**PA14_15610, AAA_13 domain-containing protein, Pseudomonas aeruginosa**

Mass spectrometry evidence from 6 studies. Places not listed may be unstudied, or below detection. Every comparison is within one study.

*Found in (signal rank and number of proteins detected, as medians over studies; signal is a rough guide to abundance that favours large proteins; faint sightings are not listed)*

cultured cells | no. 580 of 2600 (6 studies, 11 to 1200)

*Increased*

nutrient-replete growth vs 48 h nitrogen starvation, in Pseudomonas aeruginosa UCBPP-PA14 cells in MOPS minimal medium: 1.5x (n=4)

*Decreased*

24 h carbon starvation (after nitrogen starvation) vs 48 h nitrogen starvation, in Pseudomonas aeruginosa UCBPP-PA14 cells in MOPS minimal medium: 1.9x (n=4)